TG 18:0_19:0_18:1

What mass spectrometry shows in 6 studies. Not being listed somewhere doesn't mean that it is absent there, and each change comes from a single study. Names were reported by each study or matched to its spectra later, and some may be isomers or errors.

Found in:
whole body (Haemonchus contortus): 1 study
MIA PaCa-2 cells (Homo sapiens): 1 study
PANC-1 cells (Homo sapiens): 1 study
white adipose tissue (Homo sapiens): 1 study
brown adipose tissue (Mus musculus): 1 study
kidney (Mus musculus): 1 study
testis (Mus musculus): 1 study
adipose tissue (Mus musculus): 1 study
blood plasma (Rattus norvegicus): 1 study

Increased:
blood plasma of rats fed a low-fat control diet; after meal vs before meal, control low-fat diet: 2.2× (n=10)
blood plasma of rats fed a high-fat diet; after meal vs before meal, high-fat diet: 2.2× (n=10)
blood plasma of rats fed a high-fat diet vs blood plasma of rats fed a low-fat control diet; high-fat diet vs low-fat control diet, before meal: 3.1× (n=10)
blood plasma of rats fed a high-fat diet vs blood plasma of rats fed a low-fat control diet; high-fat diet vs low-fat control diet, after meal: 2.8× (n=10)

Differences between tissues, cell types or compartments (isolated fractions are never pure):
white adipose tissue of healthy adult women; gluteal vs abdominal adipose tissue: 3.7× higher (n=5)